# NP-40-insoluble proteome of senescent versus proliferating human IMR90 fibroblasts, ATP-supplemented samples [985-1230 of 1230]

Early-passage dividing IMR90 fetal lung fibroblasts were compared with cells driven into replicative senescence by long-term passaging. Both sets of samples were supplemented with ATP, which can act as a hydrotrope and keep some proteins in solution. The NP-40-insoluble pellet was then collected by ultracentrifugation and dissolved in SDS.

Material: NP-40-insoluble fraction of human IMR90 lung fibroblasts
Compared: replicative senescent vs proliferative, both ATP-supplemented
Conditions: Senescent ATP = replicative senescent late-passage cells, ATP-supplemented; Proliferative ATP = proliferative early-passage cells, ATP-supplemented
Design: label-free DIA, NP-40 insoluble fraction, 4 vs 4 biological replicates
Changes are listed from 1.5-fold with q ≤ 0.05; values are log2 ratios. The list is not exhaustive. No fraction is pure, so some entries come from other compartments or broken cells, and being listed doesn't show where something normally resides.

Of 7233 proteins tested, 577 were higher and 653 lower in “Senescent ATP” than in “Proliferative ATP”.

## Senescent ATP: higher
NADH-ubiquinone oxidoreductase chain 2 (MT-ND2) [P03891]: +0.6, 4/4 agree; Dickkopf-related protein 3 (DKK3) [Q9UBP4]: +0.6, 4/4 agree; Peptidyl-prolyl cis-trans isomerase FKBP7 (FKBP7) [Q9Y680]: +0.6, 4/4 agree; Endoplasmic reticulum resident protein 29 (ERP29) [P30040]: +0.6, 4/4 agree; sn-1-specific diacylglycerol lipase ABHD11 (ABHD11) [Q8NFV4]: +0.6, 4/4 agree; Glycerol-3-phosphate dehydrogenase 1-like protein (GPD1L) [Q8N335]: +0.6, 4/4 agree; Bcl-2-like protein 13 (BCL2L13) [Q9BXK5]: +0.6, 4/4 agree; Mannosyl-oligosaccharide 1,2-alpha-mannosidase IA (MAN1A1) [P33908]: +0.6, 4/4 agree.
Lysosomal Pro-X carboxypeptidase (PRCP) [P42785]: +0.6, 4/4 agree; F-actin-uncapping protein LRRC16A (CARMIL1) [Q5VZK9]: +0.6, 4/4 agree; F-box/LRR-repeat protein 2 (FBXL2) [Q9UKC9]: +0.6, 4/4 agree; Enoyl-CoA delta isomerase 2 (ECI2) [O75521]: +0.6, 4/4 agree; AP-1 complex subunit sigma-1A (AP1S1) [P61966]: +0.6, 4/4 agree; UTP--glucose-1-phosphate uridylyltransferase (UGP2) [Q16851]: +0.6, 4/4 agree; Programmed cell death protein 6 (PDCD6) [O75340]: +0.6, 4/4 agree; NADH dehydrogenase [ubiquinone] iron-sulfur protein 8, mitochondrial (NDUFS8) [O00217]: +0.6, 4/4 agree.
Malectin (MLEC) [Q14165]: +0.6, 4/4 agree; Trimethyllysine dioxygenase, mitochondrial (TMLHE) [Q9NVH6]: +0.6, 4/4 agree; OCIA domain-containing protein 1 (OCIAD1) [Q9NX40]: +0.6, 4/4 agree; Aldo-keto reductase family 1 member B1 (AKR1B1) [P15121]: +0.6, 4/4 agree; 1,4-alpha-glucan-branching enzyme (GBE1) [Q04446]: +0.6, 4/4 agree; Secernin-2 (SCRN2) [J3QRJ1]: +0.6, 4/4 agree; Rho GTPase-activating protein 24 (ARHGAP24) [Q8N264]: +0.6, 4/4 agree; Sulfiredoxin-1 (SRXN1) [Q9BYN0]: +0.6, 4/4 agree.
Transmembrane emp24 domain-containing protein 2 (TMED2) [Q15363]: +0.6, 4/4 agree; Tumor necrosis factor receptor type 1-associated DEATH domain protein (TRADD) [Q15628]: +0.6, 4/4 agree; Dedicator of cytokinesis protein 4 (DOCK4) [Q8N1I0]: +0.6, 4/4 agree; Glutamine-dependent NAD(+) synthetase (NADSYN1) [Q6IA69]: +0.6, 4/4 agree; Dedicator of cytokinesis protein 6 (DOCK6) [Q96HP0]: +0.6, 4/4 agree; Dihydrolipoyl dehydrogenase, mitochondrial (DLD) [P09622]: +0.6, 4/4 agree; Lipoamide acyltransferase component of branched-chain alpha-keto acid dehydrogenase complex, mitochondrial (DBT) [P11182]: +0.6, 4/4 agree; Glycosyltransferase 8 domain-containing protein 2 (GLT8D2) [Q9H1C3]: +0.6, 4/4 agree.
Paraoxonase (PON2) [A0A0J9YXF2]: +0.6, 4/4 agree; Pre-B-cell leukemia transcription factor-interacting protein 1 (PBXIP1) [Q96AQ6]: +0.6, 4/4 agree; Phosphatidylinositol 5-phosphate 4-kinase type-2 alpha (PIP4K2A) [P48426]: +0.6, 4/4 agree; 2-hydroxyacyl-CoA lyase 1 (HACL1) [Q9UJ83]: +0.6, 4/4 agree; Thy-1 membrane glycoprotein (THY1) [P04216]: +0.6, 4/4 agree; NADH-ubiquinone oxidoreductase 75 kDa subunit, mitochondrial (NDUFS1) [P28331]: +0.6, 4/4 agree; Sphingosine-1-phosphate phosphatase 1 (SGPP1) [Q9BX95]: +0.6, 4/4 agree; Protein SCO2 homolog, mitochondrial (SCO2) [O43819]: +0.6, 4/4 agree.
Inhibitor of nuclear factor kappa-B kinase-interacting protein (IKBIP) [Q70UQ0]: +0.6, 4/4 agree; Transmembrane emp24 domain-containing protein 10 (TMED10) [P49755]: +0.6, 4/4 agree; Enoyl-CoA hydratase, mitochondrial (ECHS1) [P30084]: +0.6, 4/4 agree; Rhomboid domain-containing protein 2 (RHBDD2) [Q6NTF9]: +0.6, 4/4 agree; Phosphatidylinositol 5-phosphate 4-kinase type-2 beta (PIP4K2B) [P78356]: +0.6, 4/4 agree; Receptor-type tyrosine-protein phosphatase mu (PTPRM) [P28827]: +0.6, 4/4 agree; Cas scaffolding protein family member 4 (CASS4) [Q9NQ75]: +0.6, 4/4 agree; Dystrobrevin alpha (DTNA) [Q9Y4J8]: +0.6, 4/4 agree.
PRA1 family protein 2 (PRAF2) [O60831]: +0.6, 4/4 agree; Metalloproteinase inhibitor 1 (TIMP1) [P01033]: +0.6, 4/4 agree; ADP-ribosylation factor-like protein 8B (ARL8B) [Q9NVJ2]: +0.6, 4/4 agree; Methyltransferase-like 26 (METTL26) [Q96S19]: +0.6, 4/4 agree; NAD-dependent malic enzyme, mitochondrial (ME2) [P23368]: +0.6, 4/4 agree; Caspase recruitment domain-containing protein 19 (CARD19) [Q96LW7]: +0.6, 4/4 agree; ATP-binding cassette sub-family A member 2 (ABCA2) [Q9BZC7]: +0.6, 4/4 agree; Aminopeptidase N (ANPEP) [P15144]: +0.6, 4/4 agree.
DBH-like monooxygenase protein 1 (MOXD1) [Q6UVY6]: +0.6, 4/4 agree; Calcium-activated potassium channel subunit alpha-1 (KCNMA1) [Q12791]: +0.6, 4/4 agree; Mitogen-activated protein kinase 1 (MAPK1) [P28482]: +0.6, 4/4 agree; NADH dehydrogenase [ubiquinone] iron-sulfur protein 2, mitochondrial (NDUFS2) [O75306]: +0.6, 4/4 agree; Stanniocalcin-2 (STC2) [O76061]: +0.6, 4/4 agree; Prohibitin-2 (PHB2) [Q99623]: +0.6, 4/4 agree; Sideroflexin-1 (SFXN1) [Q9H9B4]: +0.6, 4/4 agree; Methylmalonyl-CoA epimerase, mitochondrial (MCEE) [Q96PE7]: +0.6, 4/4 agree.
Cytoplasmic dynein 2 intermediate chain 1 (DYNC2I1) [Q8WVS4]: +0.6, 4/4 agree; BCL2/adenovirus E1B 19 kDa protein-interacting protein 3-like (BNIP3L) [O60238]: +0.6, 4/4 agree; 5'-nucleotidase (NT5E) [P21589]: +0.6, 4/4 agree; Choline-phosphate cytidylyltransferase A (PCYT1A) [P49585]: +0.6, 4/4 agree; Syntaxin-binding protein 2 (STXBP2) [Q15833]: +0.6, 4/4 agree; Oxysterol-binding protein-related protein 3 (OSBPL3) [Q9H4L5]: +0.6, 4/4 agree; Adipocyte plasma membrane-associated protein (APMAP) [Q9HDC9]: +0.6, 4/4 agree; Translocating chain-associated membrane protein 1 (TRAM1) [Q15629]: +0.6, 4/4 agree.
Malonate--CoA ligase ACSF3, mitochondrial (ACSF3) [Q4G176]: +0.6, 4/4 agree; Dolichyl-diphosphooligosaccharide--protein glycosyltransferase subunit KCP2 (KRTCAP2) [Q8N6L1]: +0.6, 4/4 agree; ADP-dependent glucokinase (ADPGK) [Q9BRR6]: +0.6, 4/4 agree; Selenoprotein F (SELENOF) [O60613]: +0.6, 4/4 agree; V-type proton ATPase 116 kDa subunit a 3 (TCIRG1) [Q13488]: +0.6, 4/4 agree; MTOR-associated protein MEAK7 (MEAK7) [Q6P9B6]: +0.6, 4/4 agree; Growth/differentiation factor 15 (GDF15) [Q99988]: +0.6, 3/3 agree; CD63 antigen (CD63) [P08962]: +0.6, 4/4 agree.
MICOS complex subunit MIC27 (APOOL) [Q6UXV4]: +0.6, 4/4 agree; Ras-related protein Rab-10 (RAB10) [P61026]: +0.6, 4/4 agree; Pyridoxal kinase (PDXK) [O00764]: +0.6, 4/4 agree; Caveolin-1 (CAV1) [Q03135]: +0.6, 4/4 agree; BCL2/adenovirus E1B 19 kDa protein-interacting protein 3 (BNIP3) [Q12983]: +0.6, 4/4 agree; LETM1 domain-containing protein 1 (LETMD1) [Q6P1Q0]: +0.6, 4/4 agree; Lysosomal acid glucosylceramidase (GBA1) [P04062]: +0.6, 4/4 agree; Translocon-associated protein subunit alpha (SSR1) [P43307]: +0.6, 4/4 agree.
ER membrane protein complex subunit 3 (EMC3) [Q9P0I2]: +0.6, 4/4 agree; Glutamate--cysteine ligase catalytic subunit (GCLC) [P48506]: +0.6, 4/4 agree; 1-phosphatidylinositol 4,5-bisphosphate phosphodiesterase delta-3 (PLCD3) [Q8N3E9]: +0.6, 4/4 agree; V-type proton ATPase 116 kDa subunit a 1 (ATP6V0A1) [Q93050]: +0.6, 4/4 agree.

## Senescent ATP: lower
Transcription intermediary factor 1-alpha (TRIM24) [O15164]: -0.7, 4/4 agree; Transcription elongation factor A protein 1 (TCEA1) [P23193]: -0.7, 4/4 agree; NEDD4 family-interacting protein 2 (NDFIP2) [Q9NV92]: -0.7, 4/4 agree; G-patch domain and KOW motifs-containing protein (GPKOW) [Q92917]: -0.7, 4/4 agree; KAT8 regulatory NSL complex subunit 3 (KANSL3) [Q9P2N6]: -0.7, 4/4 agree; Proline-rich protein 12 (PRR12) [Q9ULL5]: -0.7, 4/4 agree; Receptor-type tyrosine-protein phosphatase F (PTPRF) [P10586]: -0.7, 4/4 agree; Ubiquitin carboxyl-terminal hydrolase 13 (USP13) [Q92995]: -0.7, 4/4 agree; Pre-mRNA-splicing factor 38A (PRPF38A) [Q8NAV1]: -0.7, 4/4 agree; Nucleoporin NDC1 (NDC1) [Q9BTX1]: -0.7, 4/4 agree; Centrosomal protein of 97 kDa (CEP97) [Q8IW35]: -0.7, 4/4 agree; Protocadherin 7 (PCDH7) [A0A087X2C4]: -0.7, 3/3 agree; Abasic site processing protein HMCES (HMCES) [Q96FZ2]: -0.7, 4/4 agree; TAF5-like RNA polymerase II p300/CBP-associated factor-associated factor 65 kDa subunit 5L (TAF5L) [O75529]: -0.7, 4/4 agree; Histone H1.0 (H1-0) [P07305]: -0.7, 4/4 agree; Bromodomain-containing protein 4 (BRD4) [O60885]: -0.7, 4/4 agree; PHD finger protein 20-like protein 1 (PHF20L1) [A0A0A0MQS0]: -0.7, 4/4 agree.
Centrosomal protein of 78 kDa (CEP78) [Q5JTW2]: -0.7, 4/4 agree; DnaJ homolog subfamily C member 9 (DNAJC9) [Q8WXX5]: -0.7, 4/4 agree; PH-interacting protein (PHIP) [Q8WWQ0]: -0.7, 4/4 agree; Zinc finger and BTB domain-containing protein 11 (ZBTB11) [O95625]: -0.7, 4/4 agree; Zinc finger protein 574 (ZNF574) [Q6ZN55]: -0.7, 4/4 agree; Nucleolar RNA helicase 2 (DDX21) [Q9NR30]: -0.7, 4/4 agree; Chromodomain-helicase-DNA-binding protein 3 (CHD3) [Q12873]: -0.7, 4/4 agree; Histone-lysine N-methyltransferase 2A (KMT2A) [Q03164]: -0.7, 4/4 agree; Guanine nucleotide-binding protein G(i) subunit alpha-3 (GNAI3) [P08754]: -0.7, 4/4 agree; Cadherin-2 (CDH2) [P19022]: -0.7, 4/4 agree; Scavenger receptor class F member 2 (SCARF2) [Q96GP6]: -0.7, 4/4 agree; Palmitoyltransferase ZDHHC12 (ZDHHC12) [Q96GR4]: -0.7, 3/3 agree; PR domain zinc finger protein 10 (PRDM10) [Q9NQV6]: -0.7, 4/4 agree; HAUS augmin-like complex subunit 2 (HAUS2) [Q9NVX0]: -0.7, 4/4 agree; Helicase ARIP4 (RAD54L2) [Q9Y4B4]: -0.7, 4/4 agree; tRNA (adenine(58)-N(1))-methyltransferase catalytic subunit TRMT61A (TRMT61A) [Q96FX7]: -0.7, 4/4 agree; Zinc finger CCHC domain-containing protein 8 (ZCCHC8) [Q6NZY4]: -0.7, 4/4 agree.
Pogo transposable element with ZNF domain (POGZ) [Q7Z3K3]: -0.7, 4/4 agree; Gremlin-1 (GREM1) [O60565]: -0.7, 4/4 agree; Polymerase delta-interacting protein 3 (POLDIP3) [Q9BY77]: -0.7, 4/4 agree; E3 SUMO-protein ligase PIAS1 (PIAS1) [O75925]: -0.7, 4/4 agree; Chromobox protein homolog 6 (CBX6) [O95503]: -0.7, 4/4 agree; GH3 domain-containing protein (GHDC) [Q8N2G8]: -0.7, 4/4 agree; DNA ligase 3 (LIG3) [P49916]: -0.7, 4/4 agree; Rho GTPase-activating protein 7 (DLC1) [Q96QB1]: -0.7, 4/4 agree; Nucleolar protein 12 (NOL12) [Q9UGY1]: -0.7, 4/4 agree; Zinc finger transcription factor Trps1 (TRPS1) [Q9UHF7]: -0.7, 4/4 agree; Proton-transporting V-type ATPase complex assembly regulator TMEM9 (TMEM9) [Q9P0T7]: -0.7, 4/4 agree; Genetic suppressor element 1 (GSE1) [Q14687]: -0.7, 4/4 agree; 28S rRNA (uridine-N(3))-methyltransferase (SPOUT1) [Q5T280]: -0.7, 4/4 agree; Major centromere autoantigen B (CENPB) [P07199]: -0.7, 4/4 agree; MHC class II regulatory factor RFX1 (RFX1) [P22670]: -0.6, 4/4 agree; DNA topoisomerase 2-binding protein 1 (TOPBP1) [Q92547]: -0.6, 4/4 agree; TATA box-binding protein-like 1 (TBPL1) [P62380]: -0.6, 4/4 agree.
Pleckstrin homology domain-containing family G member 3 (PLEKHG3) [A1L390]: -0.6, 2/2 agree; Transcription factor 12 (TCF12) [Q99081]: -0.6, 4/4 agree; Sphingosine kinase 1 (SPHK1) [Q9NYA1]: -0.6, 4/4 agree; Lysosomal-associated transmembrane protein 4B (LAPTM4B) [Q86VI4]: -0.6, 4/4 agree; Receptor-type tyrosine-protein phosphatase eta (PTPRJ) [Q12913]: -0.6, 4/4 agree; DNA mismatch repair protein Mlh1 (MLH1) [P40692]: -0.6, 4/4 agree; Nuclear envelope pore membrane protein POM 121 (POM121) [Q96HA1]: -0.6, 4/4 agree; Interferon alpha/beta receptor 2 (IFNAR2-IL10RB) [H0Y3Z8]: -0.6, 4/4 agree; AT-rich interactive domain-containing protein 1A (ARID1A) [O14497]: -0.6, 4/4 agree; Vesicle transport protein SFT2B (SFT2D2) [O95562]: -0.6, 4/4 agree; Mini-chromosome maintenance complex-binding protein (MCMBP) [Q9BTE3]: -0.6, 4/4 agree; Nucleosome-remodeling factor subunit BPTF (BPTF) [Q12830]: -0.6, 4/4 agree; Protein FAM171A1 (FAM171A1) [Q5VUB5]: -0.6, 4/4 agree; Set1/Ash2 histone methyltransferase complex subunit ASH2 (ASH2L) [Q9UBL3]: -0.6, 4/4 agree; AT-rich interactive domain-containing protein 2 (ARID2) [Q68CP9]: -0.6, 4/4 agree; Chromodomain-helicase-DNA-binding protein 1 (CHD1) [O14646]: -0.6, 4/4 agree; Barrier-to-autointegration factor (BANF1) [O75531]: -0.6, 4/4 agree.
Cordon-bleu protein-like 1 (COBLL1) [Q53SF7]: -0.6, 4/4 agree; Male-specific lethal 1 homolog (MSL1) [Q68DK7]: -0.6, 4/4 agree; G patch domain-containing protein 4 (GPATCH4) [Q5T3I0]: -0.6, 4/4 agree; Core histone macro-H2A.2 (MACROH2A2) [Q9P0M6]: -0.6, 4/4 agree; Activating transcription factor 6 (ATF6) [A0A7P0T9H5]: -0.6, 4/4 agree; MORC family CW-type zinc finger protein 3 (MORC3) [Q14149]: -0.6, 4/4 agree; Cohesin subunit SA-2 (STAG2) [Q8N3U4]: -0.6, 4/4 agree; RING-type E3 ubiquitin-protein ligase PPIL2 (PPIL2) [Q13356]: -0.6, 4/4 agree; Ubiquilin-4 (UBQLN4) [Q9NRR5]: -0.6, 4/4 agree; Ribosomal oxygenase 2 (RIOX2) [Q8IUF8]: -0.6, 4/4 agree; Centromere protein C (CENPC) [Q03188]: -0.6, 4/4 agree; Retinoic acid receptor RXR-beta (RXRB) [P28702]: -0.6, 4/4 agree; Ankyrin repeat domain-containing protein 11 (ANKRD11) [Q6UB99]: -0.6, 4/4 agree; 18S rRNA (guanine-N(7))-methyltransferase (BUD23) [O43709]: -0.6, 4/4 agree; Epidermal growth factor receptor kinase substrate 8 (EPS8) [Q12929]: -0.6, 4/4 agree; SEC14-like protein 1 (SEC14L1) [Q92503]: -0.6, 4/4 agree; Zinc finger protein with KRAB and SCAN domains 8 (ZKSCAN8) [Q15776]: -0.6, 4/4 agree.
CGG triplet repeat-binding protein 1 (CGGBP1) [Q9UFW8]: -0.6, 4/4 agree; Zinc finger protein 629 (ZNF629) [Q9UEG4]: -0.6, 4/4 agree; MyoD family inhibitor domain-containing protein (MDFIC) [Q9P1T7]: -0.6, 4/4 agree; Nuclear receptor corepressor 2 (NCOR2) [Q9Y618]: -0.6, 4/4 agree; Xylosyltransferase 1 (XYLT1) [Q86Y38]: -0.6, 4/4 agree; Nuclear factor of activated T-cells, cytoplasmic 3 (NFATC3) [Q12968]: -0.6, 4/4 agree; Roquin-2 (RC3H2) [Q9HBD1]: -0.6, 4/4 agree; Prolyl 3-hydroxylase OGFOD1 (OGFOD1) [Q8N543]: -0.6, 4/4 agree; E3 ubiquitin-protein ligase BRE1A (RNF20) [Q5VTR2]: -0.6, 4/4 agree; Transcription factor MafG (MAFG) [O15525]: -0.6, 4/4 agree; Single-stranded DNA-binding protein 4 (SSBP4) [Q9BWG4]: -0.6, 4/4 agree; Probable ATP-dependent RNA helicase DHX40 (DHX40) [Q8IX18]: -0.6, 4/4 agree; Pre-B-cell leukemia transcription factor 1 (PBX1) [P40424]: -0.6, 4/4 agree; Centrosomal protein of 131 kDa (CEP131) [Q9UPN4]: -0.6, 4/4 agree; Protocadherin gamma-A4 (PCDHGA4) [Q9Y5G9]: -0.6, 4/4 agree; Serine/threonine-protein kinase DCLK2 (DCLK2) [Q8N568]: -0.6, 4/4 agree; Chromobox protein homolog 5 (CBX5) [P45973]: -0.6, 4/4 agree.
BRCA2-interacting transcriptional repressor EMSY (EMSY) [Q7Z589]: -0.6, 4/4 agree; Teneurin-3 (TENM3) [Q9P273]: -0.6, 4/4 agree; Cms1 ribosomal small subunit homolog (CMSS1) [C9J384]: -0.6, 4/4 agree; WW domain-containing adapter protein with coiled-coil (WAC) [Q9BTA9]: -0.6, 4/4 agree; RNA-binding protein 10 (RBM10) [P98175]: -0.6, 4/4 agree; RNA-binding protein 7 (RBM7) [Q9Y580]: -0.6, 4/4 agree; Msx2-interacting protein (SPEN) [Q96T58]: -0.6, 4/4 agree; G patch domain-containing protein 1 (GPATCH1) [Q9BRR8]: -0.6, 4/4 agree; E3 ubiquitin-protein ligase RNF26 (RNF26) [Q9BY78]: -0.6, 4/4 agree; Nuclear receptor subfamily 2 group C member 1 (NR2C1) [P13056]: -0.6, 4/4 agree; Mitotic spindle assembly checkpoint protein MAD2B (MAD2L2) [Q9UI95]: -0.6, 4/4 agree; Sentrin-specific protease 7 (SENP7) [Q9BQF6]: -0.6, 4/4 agree; Bone morphogenetic protein receptor type-2 (BMPR2) [Q13873]: -0.6, 4/4 agree; Exosome RNA helicase MTR4 (MTREX) [P42285]: -0.6, 4/4 agree; CCN family member 1 (CCN1) [O00622]: -0.6, 4/4 agree; Threonylcarbamoyladenosine tRNA methylthiotransferase (CDKAL1) [Q5VV42]: -0.6, 4/4 agree; Mediator of RNA polymerase II transcription subunit 30 (MED30) [Q96HR3]: -0.6, 4/4 agree.
RNA helicase aquarius (AQR) [O60306]: -0.6, 4/4 agree; Zinc finger protein 511 (ZNF511) [Q8NB15]: -0.6, 4/4 agree; Spindle and centriole-associated protein 1 (SPICE1) [Q8N0Z3]: -0.6, 4/4 agree; Histone H2B type F-S (H2BC12L) [P57053]: -0.6, 4/4 agree; Pre-mRNA-splicing factor SLU7 (SLU7) [O95391]: -0.6, 4/4 agree; Asparagine synthetase domain-containing protein 1 (ASNSD1) [Q9NWL6]: -0.6, 4/4 agree; Serine/threonine-protein phosphatase 4 regulatory subunit 3B (PPP4R3B) [Q5MIZ7]: -0.6, 4/4 agree; Ribosome biogenesis protein SLX9 homolog (SLX9) [Q9NSI2]: -0.6, 4/4 agree; Bromodomain-containing protein 7 (BRD7) [Q9NPI1]: -0.6, 4/4 agree; Pericentrin (PCNT) [O95613]: -0.6, 4/4 agree; General transcription factor 3C polypeptide 1 (GTF3C1) [Q12789]: -0.6, 4/4 agree; Pogo transposable element with KRAB domain (POGK) [Q9P215]: -0.6, 4/4 agree; Phosphoribosylformylglycinamidine synthase (PFAS) [O15067]: -0.6, 4/4 agree; Histone chaperone ASF1A (ASF1A) [Q9Y294]: -0.6, 4/4 agree; Breast cancer metastasis-suppressor 1 (BRMS1) [Q9HCU9]: -0.6, 4/4 agree; Sortilin (SORT1) [Q99523]: -0.6, 4/4 agree; Uncharacterized protein C19orf47 (C19orf47) [Q8N9M1]: -0.6, 4/4 agree.
Scavenger receptor class A member 3 (SCARA3) [Q6AZY7]: -0.6, 4/4 agree; Cohesin subunit SA-1 (STAG1) [Q8WVM7]: -0.6, 4/4 agree; Splicing factor 1 (SF1) [Q15637]: -0.6, 4/4 agree; E3 ubiquitin-protein ligase RNF149 (RNF149) [Q8NC42]: -0.6, 4/4 agree; E1A-binding protein p400 (EP400) [Q96L91]: -0.6, 4/4 agree; Sex comb on midleg-like protein 2 (SCML2) [Q9UQR0]: -0.6, 4/4 agree; Protein N-terminal glutamine amidohydrolase (NTAQ1) [Q96HA8]: -0.6, 4/4 agree; RNA-binding protein 8A (RBM8A) [Q9Y5S9]: -0.6, 4/4 agree; GDNF-inducible zinc finger protein 1 (GZF1) [Q9H116]: -0.6, 4/4 agree; ORC ubiquitin ligase 1 (OBI1) [Q5W0B1]: -0.6, 4/4 agree; Junction plakoglobin (JUP) [P14923]: -0.6, 4/4 agree; SURP and G-patch domain-containing protein 1 (SUGP1) [Q8IWZ8]: -0.6, 4/4 agree; Zinc finger protein 280C (ZNF280C) [Q8ND82]: -0.6, 4/4 agree; RNA polymerase II-associated factor 1 homolog (PAF1) [Q8N7H5]: -0.6, 4/4 agree; Ubiquitin carboxyl-terminal hydrolase 48 (USP48) [Q86UV5]: -0.6, 4/4 agree; Proliferating cell nuclear antigen (PCNA) [P12004]: -0.6, 4/4 agree; Luc7-like protein 3 (LUC7L3) [O95232]: -0.6, 4/4 agree.
Structure-specific endonuclease subunit SLX4 (SLX4) [Q8IY92]: -0.6, 4/4 agree.